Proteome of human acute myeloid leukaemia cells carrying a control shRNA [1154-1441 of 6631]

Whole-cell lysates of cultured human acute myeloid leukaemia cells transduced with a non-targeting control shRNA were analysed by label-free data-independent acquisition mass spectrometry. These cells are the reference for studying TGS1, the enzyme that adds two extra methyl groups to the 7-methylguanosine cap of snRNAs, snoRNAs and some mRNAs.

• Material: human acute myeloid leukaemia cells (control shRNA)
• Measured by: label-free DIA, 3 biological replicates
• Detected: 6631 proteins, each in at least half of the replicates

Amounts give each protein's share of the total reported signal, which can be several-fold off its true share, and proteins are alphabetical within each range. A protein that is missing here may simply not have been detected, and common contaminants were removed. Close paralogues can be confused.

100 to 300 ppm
• Acireductone dioxygenase (ADI1)
• Protein argonaute-2 (AGO2)
• Aldo-keto reductase family 1 member D1 (AKR1D1)
• Succinate-semialdehyde dehydrogenase, mitochondrial (ALDH5A1)
• Alpha-aminoadipic semialdehyde dehydrogenase (ALDH7A1)
• AP-1 complex subunit beta-1 (AP1B1)
• AP-1 complex subunit mu-1 (AP1M1)
• ADP-ribosylation factor 4 (ARF4)
• ADP-ribosylation factor 6 (ARF6)
• Arginine and glutamate-rich protein 1 (ARGLU1)
• Rho guanine nucleotide exchange factor 2 (ARHGEF2)
• Arrestin-C (ARR3)
• ATP synthase F(0) complex subunit g, mitochondrial (ATP5MG)
• BRCA2 and CDKN1A-interacting protein (BCCIP)
• Ribosome biogenesis protein BOP1 (BOP1)
• Coiled-coil domain-containing protein 124 (CCDC124)
• Cell division cycle 5-like protein (CDC5L)
• Cyclin-dependent kinase 4 inhibitor C (CDKN2C)
• Chromatin target of PRMT1 protein (CHTOP)
• ATP-dependent Clp protease proteolytic subunit, mitochondrial (CLPP)
• Procollagen galactosyltransferase 1 (COLGALT1)
• COP9 signalosome complex subunit 4 (COPS4)
• COP9 signalosome complex subunit 6 (COPS6)
• Copine-3 (CPNE3)
• Cold shock domain-containing protein E1 (CSDE1)
• Casein kinase II subunit alpha (CSNK2A1)
• Cathepsin G (CTSG)
• ATP-dependent RNA helicase DDX18 (DDX18)
• Probable ATP-dependent RNA helicase DDX23 (DDX23)
• H/ACA ribonucleoprotein complex subunit DKC1 (DKC1)
• DnaJ homolog subfamily B member 11 (DNAJB11)
• DnaJ homolog subfamily C member 3 (DNAJC3)
• EH domain-containing protein 1 (EHD1)
• Eukaryotic translation initiation factor 4H (EIF4H)
• Ribosomal RNA small subunit methyltransferase NEP1 (EMG1)
• Extended synaptotagmin-1 (ESYT1)
• Peptidyl-prolyl cis-trans isomerase FKBP2 (FKBP2)
• Tyrosine-protein kinase Fyn (FYN/YES1/SRC)
• Gamma-aminobutyric acid receptor-associated protein-like 2 (GABARAPL2)
• GDP-L-fucose synthase (GFUS)
• Mannose-1-phosphate guanylyltransferase catalytic subunit beta (GMPPB)
• Guanine nucleotide-binding protein subunit beta-4 (GNB4)
• Glutathione S-transferase Mu 2 (GSTM2)
• GTP-binding protein 4 (GTPBP4)
• Haloacid dehalogenase-like hydrolase domain-containing protein 2 (HDHD2)
• Vigilin (HDLBP)
• Signal peptide peptidase (HM13)
• Inositol monophosphatase 1 (IMPA1)
• Importin-4 (IPO4)
• Integrin alpha-4 (ITGA4)
• Kinesin-like protein KIF15 (KIF15)
• Importin subunit alpha-1 (KPNA2)
• Lysosome-associated membrane glycoprotein 2 (LAMP2)
• Lymphocyte cytosolic protein 2 (LCP2)
• Prelamin-A/C (LMNA)
• Lamin-B1 (LMNB1)
• Lysophosphatidylcholine acyltransferase 1 (LPCAT1)
• U6 snRNA-associated Sm-like protein LSm7 (LSM7)
• MOB kinase activator 1B (MOB1B/MOB1A)
• Mannosyl-oligosaccharide glucosidase (MOGS)
• Large ribosomal subunit protein mL62 (MRPL58)
• NEDD4-binding protein 1 (N4BP1)
• NADH dehydrogenase [ubiquinone] 1 alpha subcomplex subunit 13 (NDUFA13)
• NADH dehydrogenase [ubiquinone] iron-sulfur protein 2, mitochondrial (NDUFS2)
• Ubiquitin-like protein NEDD8 (NEDD8)
• Serine/threonine-protein kinase Nek7 (NEK7)
• Nucleoside diphosphate kinase 3 (NME3)
• RNA-binding protein NOB1 (NOB1)
• Nucleolar protein 14 (NOP14)
• Cytosolic purine 5'-nucleotidase (NT5C2)
• Nuclear pore complex protein Nup50 (NUP50)
• Osteoclast-stimulating factor 1 (OSTF1)
• Protein PALS2 (PALS2)
• 14 kDa phosphohistidine phosphatase (PHPT1)
• Protein phosphatase 1 regulatory subunit 12A (PPP1R12A)
• Inactive tyrosine-protein kinase PRAG1 (PRAG1)
• cAMP-dependent protein kinase type I-alpha regulatory subunit (PRKAR1A)
• Protein PRRC2A (PRRC2A)
• 26S proteasome non-ATPase regulatory subunit 4 (PSMD4)
• 26S proteasome non-ATPase regulatory subunit 6 (PSMD6)
• Proteasome assembly chaperone 1 (PSMG1)
• Prostaglandin E synthase 2 (PTGES2)
• Ras-related protein Rab-5C (RAB5C)
• RNA-binding protein 4B (RBM4B/RBM4)
• Receptor-interacting serine/threonine-protein kinase 1 (RIPK1)
• Regulator of microtubule dynamics protein 1 (RMDN1)
• Ribonuclease H2 subunit A (RNASEH2A)
• Regulation of nuclear pre-mRNA domain-containing protein 1B (RPRD1B)
• Saccharopine dehydrogenase-like oxidoreductase (SCCPDH)
• Protein SEC13 homolog (SEC13)
• Protein transport protein Sec23A (SEC23A)
• Protein transport protein Sec24C (SEC24C)
• Sideroflexin-3 (SFXN3)
• ADP/ATP translocase 1 (SLC25A4/SLC25A6)
• WD40 repeat-containing protein SMU1 (SMU1)
• Signal peptidase complex subunit 2 (SPCS2)
• Signal recognition particle subunit SRP68 (SRP68)
• Stomatin-like protein 2, mitochondrial (STOML2)
• Dolichyl-diphosphooligosaccharide--protein glycosyltransferase subunit STT3A (STT3A)
• Small ubiquitin-related modifier 1 (SUMO1)
• Synaptogyrin-2 (SYNGR2)
• Torsin-1A-interacting protein 1 (TOR1AIP1)
• Ubiquitin-like modifier-activating enzyme 6 (UBA6)
• Ubiquitin-associated protein 2-like (UBAP2L)
• Cytochrome b-c1 complex subunit 1, mitochondrial (UQCRC1)
• Ubiquitin carboxyl-terminal hydrolase 14 (USP14)
• Non-selective voltage-gated ion channel VDAC3 (VDAC3)
• Vacuolar protein sorting-associated protein 35 (VPS35)
• YTH domain-containing family protein 2 (YTHDF2)

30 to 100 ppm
• Acetyl-CoA acetyltransferase, cytosolic (ACAT2)
• Peroxisomal acyl-coenzyme A oxidase 1 (ACOX1)
• Beta-centractin (ACTR1B/ACTR1A)
• 1-acyl-sn-glycerol-3-phosphate acyltransferase epsilon (AGPAT5)
• GTP:AMP phosphotransferase AK3, mitochondrial (AK3)
• A-kinase anchor protein 8 (AKAP8)
• AP-2 complex subunit beta (AP2B1/AP1B1)
• Rho GTPase-activating protein 30 (ARHGAP30)
• ADP-ribosylation factor-like protein 6-interacting protein 1 (ARL6IP1)
• Ankyrin repeat and SOCS box protein 6 (ASB6)
• Atlastin-3 (ATL3)
• V-type proton ATPase subunit d 1 (ATP6V0D1)
• D-beta-hydroxybutyrate dehydrogenase, mitochondrial (BDH1)
• Bleomycin hydrolase (BLMH)
• Serine hydrolase BPHL (BPHL)
• 3'(2'),5'-bisphosphate nucleotidase 1 (BPNT1)
• Transcription factor BTF3 (BTF3)
• Calcium-binding protein 39 (CAB39)
• Cysteine--tRNA ligase, cytoplasmic (CARS1)
• Caspase-1 (CASP1)
• PAT complex subunit CCDC47 (CCDC47)
• Cyclin-dependent kinase 1 (CDK1)
• Charged multivesicular body protein 1a (CHMP1A)
• COX assembly mitochondrial protein 2 homolog (CMC2)
• Cytochrome c oxidase assembly factor 3 homolog, mitochondrial (COA3)
• COP9 signalosome complex subunit 2 (COPS2)
• Coatomer subunit zeta-1 (COPZ1)
• Cartilage-associated protein (CRTAP)
• Cysteine and glycine-rich protein 1 (CSRP1)
• Lysosomal protective protein (CTSA)
• m7GpppX diphosphatase (DCPS)
• Dehydrogenase/reductase SDR family member 9 (DHRS9)
• Exosome complex exonuclease RRP44 (DIS3)
• Dihydrolipoyllysine-residue acetyltransferase component of pyruvate dehydrogenase complex, mitochondrial (DLAT)
• Dynamin-1-like protein (DNM1L)
• Developmentally-regulated GTP-binding protein 2 (DRG2)
• Cytoplasmic dynein 1 heavy chain 1 (DYNC1H1)
• Eukaryotic translation initiation factor 3 subunit M (EIF3M)
• Elongator complex protein 3 (ELP3)
• Exosome complex component RRP41 (EXOSC4)
• NADPH:adrenodoxin oxidoreductase, mitochondrial (FDXR)
• Glutaminase kidney isoform, mitochondrial (GLS)
• GDP-mannose 4,6 dehydratase (GMDS)
• Guanine nucleotide-binding protein subunit alpha-13 (GNA13)
• Guanine nucleotide-binding protein subunit beta-like protein 1 (GNB1L)
• Golgin subfamily A member 2 (GOLGA2)
• Golgi phosphoprotein 3 (GOLPH3)
• COP9 signalosome complex subunit 1 (GPS1)
• Progranulin (GRN)
• Glycogen [starch] synthase, muscle (GYS1)
• Histone H2B type 1-J (H2BC11/H2BC17/H2BC3/…)
• Hydroxyacylglutathione hydrolase, mitochondrial (HAGH)
• Histone deacetylase 1 (HDAC1)
• Haloacid dehalogenase-like hydrolase domain-containing 5 (HDHD5)
• Beta-hexosaminidase subunit beta (HEXB)
• Hexokinase-2 (HK2)
• Histamine N-methyltransferase (HNMT)
• Heterogeneous nuclear ribonucleoprotein H2 (HNRNPH2)
• Hippocalcin-like protein 1 (HPCAL1)
• Protein HTATIP2 (HTATIP2)
• Isocitrate dehydrogenase [NAD] subunit beta, mitochondrial (IDH3B)
• Isocitrate dehydrogenase [NAD] subunit gamma, mitochondrial (IDH3G)
• Interferon-induced 35 kDa protein (IFI35)
• Cation-independent mannose-6-phosphate receptor (IGF2R)
• Integrin-linked kinase-associated serine/threonine phosphatase 2C (ILKAP)
• IST1 homolog (IST1)
• Voltage-gated potassium channel subunit beta-2 (KCNAB2)
• BTB/POZ domain-containing protein KCTD12 (KCTD12)
• Uncharacterized protein KIAA0930 (KIAA0930)
• Kinesin-1 heavy chain (KIF5B)
• Importin subunit alpha-7 (KPNA6)
• Lysosome-associated membrane glycoprotein 5 (LAMP5)
• Glutathione S-transferase LANCL1 (LANCL1)
• La-related protein 7 (LARP7)
• LIM and SH3 domain protein 1 (LASP1)
• Delta(14)-sterol reductase LBR (LBR)
• Mitochondrial proton/calcium exchanger protein (LETM1)
• Protein LSM14 homolog B (LSM14B)
• U6 snRNA-associated Sm-like protein LSm6 (LSM6)
• Tyrosine-protein kinase Lyn (LYN)
• Mitogen-activated protein kinase 14 (MAPK14)
• Methionine--tRNA ligase, cytoplasmic (MARS1)
• 7SK snRNA methylphosphate capping enzyme (MEPCE)
• rRNA methyltransferase 1, mitochondrial (MRM1)
• Large ribosomal subunit protein uL11m (MRPL11)
• Large ribosomal subunit protein mL55 (MRPL55)
• Small ribosomal subunit protein uS10m (MRPS10)
• Small ribosomal subunit protein bS1m (MRPS28)
• Small ribosomal subunit protein bS6m (MRPS6)
• ATP synthase F(0) complex subunit 8 (MT-ATP8)
• Cytochrome c oxidase subunit 2 (MT-CO2)
• Serine/threonine-protein kinase mTOR (MTOR)
• Myb-binding protein 1A (MYBBP1A)
• NEDD8-activating enzyme E1 regulatory subunit (NAE1)
• Asparaginyl-tRNA synthetase (NARS2)
• Neutrophil cytosol factor 1 (NCF1)
• Nuclear receptor coactivator 5 (NCOA5)
• NADH dehydrogenase [ubiquinone] 1 beta subcomplex subunit 7 (NDUFB7)
• NADH dehydrogenase [ubiquinone] 1 beta subcomplex subunit 9 (NDUFB9)
• Protein NipSnap homolog 2 (NIPSNAP2)
• Neurolysin, mitochondrial (NLN)
• Glycylpeptide N-tetradecanoyltransferase 1 (NMT1)
• NSFL1 cofactor p47 (NSFL1C)
• Diphosphoinositol polyphosphate phosphohydrolase 1 (NUDT3)
• Nuclear mitotic apparatus protein 1 (NUMA1)
• Nuclear pore complex protein Nup107 (NUP107)
• OCIA domain-containing protein 1 (OCIAD1)
• Polyadenylate-binding protein 2 (PABPN1)
• Mitochondrial import inner membrane translocase subunit TIM16 (PAM16)
• Prenylcysteine oxidase 1 (PCYOX1)
• Ethanolamine-phosphate cytidylyltransferase (PCYT2)
• Chronophin (PDXP)
• Prefoldin subunit 4 (PFDN4)
• Membrane-associated progesterone receptor component 2 (PGRMC2)
• Phosphoinositide 3-kinase adapter protein 1 (PIK3AP1)
• 1-phosphatidylinositol 4,5-bisphosphate phosphodiesterase gamma-2 (PLCG2)
• Protein PML (PML)
• Polyribonucleotide nucleotidyltransferase 1, mitochondrial (PNPT1)
• Peptidyl-prolyl cis-trans isomerase G (PPIG)
• Protein phosphatase 1 regulatory subunit 7 (PPP1R7)
• Nuclear inhibitor of protein phosphatase 1 (PPP1R8)
• Pre-mRNA-splicing factor 38A (PRPF38A)
• Pre-mRNA-processing factor 6 (PRPF6)
• Proteasome subunit beta type-10 (PSMB10)
• N-acetyltaurine hydrolase (PTER)
• Serine/threonine-protein phosphatase 2A activator (PTPA)
• Putative peptidyl-tRNA hydrolase PTRHD1 (PTRHD1)
• Ras-related protein Rab-10 (RAB10)
• Ras-related protein Rab-2A (RAB2A/RAB2B)
• Geranylgeranyl transferase type-2 subunit alpha (RABGGTA)
• Rab-like protein 6 (RABL6)
• mRNA export factor RAE1 (RAE1)
• Pre-mRNA-splicing factor RBM22 (RBM22)
• Radixin (RDX)
• Receptor expression-enhancing protein 5 (REEP5)
• E3 ubiquitin-protein ligase BRE1A (RNF20)
• Replication protein A 70 kDa DNA-binding subunit (RPA1)
• Replication protein A 32 kDa subunit (RPA2)
• Replication protein A 14 kDa subunit (RPA3)
• Ribosomal protein uL30-like (RPL7L1)
• Dolichyl-diphosphooligosaccharide--protein glycosyltransferase subunit 2 (RPN2)
• U3 small nucleolar RNA-interacting protein 2 (RRP9)
• Ribosome biogenesis regulatory protein homolog (RRS1)
• Protein S100-A10 (S100A10)
• Protein S100-A8 (S100A8)
• Phosphatidylinositol-3-phosphatase SAC1 (SACM1L)
• Scaffold attachment factor B1 (SAFB)
• Serine--tRNA ligase, mitochondrial (SARS2)
• U4/U6.U5 tri-snRNP-associated protein 1 (SART1)
• Selenocysteine lyase (SCLY)
• Secernin-3 (SCRN3)
• Serine hydroxymethyltransferase, cytosolic (SHMT1)
• Signal-induced proliferation-associated protein 1 (SIPA1)
• SAFB-like transcription modulator (SLTM)
• Structural maintenance of chromosomes flexible hinge domain-containing protein 1 (SMCHD1)
• Sorbitol dehydrogenase (SORD)
• Signal transducer and activator of transcription 1-alpha/beta (STAT1)
• Serine-threonine kinase receptor-associated protein (STRAP)
• Spermatid perinuclear RNA-binding protein (STRBP)
• Translational activator of cytochrome c oxidase 1 (TACO1)
• Tubulin-specific chaperone E (TBCE)
• THUMP domain-containing protein 1 (THUMPD1)
• Nucleolysin TIAR (TIAL1)
• Mitochondrial import inner membrane translocase subunit Tim13 (TIMM13)
• Transmembrane and coiled-coil domain-containing protein 6 (TMCO6)
• Transmembrane emp24 domain-containing protein 7 (TMED7)
• Transmembrane protein 33 (TMEM33)
• Tropomyosin alpha-1 chain (TPM1)
• Trafficking protein particle complex subunit 3 (TRAPPC3)
• Translin (TSN)
• Translin-associated protein X (TSNAX)
• Pre-rRNA-processing protein TSR1 homolog (TSR1)
• Ubiquitin-like domain-containing CTD phosphatase 1 (UBLCP1)
• Cytochrome b-c1 complex subunit 2, mitochondrial (UQCRC2)
• Vacuolar ATPase assembly integral membrane protein VMA21 (VMA21)
• WD repeat-containing protein 18 (WDR18)
• Methylosome protein WDR77 (WDR77)
• WD repeat-containing protein 82 (WDR82)
• Zinc finger CCCH domain-containing protein 15 (ZC3H15)